Cricetulus griseus I79_018871 TAR DNA-binding protein 43 [G3I5W3]

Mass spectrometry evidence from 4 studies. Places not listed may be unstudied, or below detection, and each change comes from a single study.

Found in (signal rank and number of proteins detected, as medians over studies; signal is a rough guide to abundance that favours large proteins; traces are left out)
- CHO-K1 cells — rank 640 of 4400 (3 studies, 560 to 1100)
- CHO-K1GS cells — rank 670 of 4700 (1 study)

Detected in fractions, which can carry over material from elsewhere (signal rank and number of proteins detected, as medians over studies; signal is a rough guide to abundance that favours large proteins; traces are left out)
- CHO cells, subcellular fractions pooled — rank 730 of 4600 (1 study)